TPM3 (Tropomyosin alpha-3 chain) in Bos taurus

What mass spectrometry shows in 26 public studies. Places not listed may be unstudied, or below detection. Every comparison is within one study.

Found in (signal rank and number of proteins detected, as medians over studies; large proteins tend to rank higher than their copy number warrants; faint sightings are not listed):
  testis; #38 of 4400 (1 study)
  blastocyst; #63 of 2300 (1 study)
  skeletal muscle; #32 of 580 (2 studies, 14 to 49)
  soft palate epithelial cells (Bos taurus with Foot-and-mouth disease virus); #66 of 2400 (1 study)
  longissimus thoracis muscle; #50 of 600 (1 study)
  corpus luteum; #170 of 1700 (1 study)
  granulosa cells; #290 of 4100 (1 study)
  rumen wall; #120 of 560 (1 study)
  anterior pituitary; #340 of 3800 (1 study)
  endometrial epithelial cells; #300 of 1700 (1 study)
  blood serum; #170 of 400 (1 study)
  cumulus cells; #500 of 2100 (1 study)
  MDBK cells; #650 of 3100 (1 study)
  MDBK cells (Bos taurus with Caprine alphaherpesvirus 1); #730 of 3100 (1 study)
  milk; #270 of 410 (1 study)
  peripheral blood lymphocytes; #720 of 1900 (1 study)
  liver; #480 of 720 (1 study)
  arcuate nucleus; #1200 of 4300 (1 study)
  kidney; #1400 of 5200 (1 study)
  cerebral cortex; #700 of 1200 (1 study)
  myoblasts; #1700 of 4800 (1 study)

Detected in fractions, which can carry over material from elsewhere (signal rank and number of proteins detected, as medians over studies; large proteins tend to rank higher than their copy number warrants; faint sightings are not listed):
  heart, mitochondria; #260 of 3500 (1 study)
  oviduct, decellularized extracellular matrix; #310 of 2500 (1 study)
  ovarian medulla, decellularized extracellular matrix; #300 of 2200 (1 study)
  endometrium, decellularized extracellular matrix; #290 of 1900 (1 study)
  uterine fluid, extracellular vesicles; #320 of 2100 (1 study)
  ovarian cortex, decellularized extracellular matrix; #340 of 1900 (1 study)
  rod outer segments, membranes; #680 of 2900 (1 study)

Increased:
  injury plus cytokines vs untreated, in culture medium of knee articular cartilage explants from 1-2-week-old calves: 1.8-fold (n=3)
  blastocyst vs 8-12 cell stage, in pools of 4 in vivo-developed embryos from Holstein donor cows: 8.3-fold (n=4)
  conventional differentiation medium vs undifferentiated myoblasts in myoblast medium, in primary bovine myoblast lines derived from skeletal muscle and expanded in culture: 2.1-fold (n=2)

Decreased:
  pregnancy month >7 vs month 1-2, in corpus luteum of German Fleckvieh dairy cows: 2-fold (n=8)